# SF3B3, Splicing factor 3b subunit 3 in Oryctolagus cuniculus

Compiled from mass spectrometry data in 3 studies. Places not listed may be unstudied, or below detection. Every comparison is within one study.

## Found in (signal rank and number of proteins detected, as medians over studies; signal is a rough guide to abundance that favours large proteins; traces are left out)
- heart left ventricle | #1400 of 4300 (1 study)
- liver | #740 of 1100 (1 study)

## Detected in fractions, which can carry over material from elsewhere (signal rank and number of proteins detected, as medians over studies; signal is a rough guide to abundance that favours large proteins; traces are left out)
- brain, extracellular vesicles | #370 of 1600 (1 study)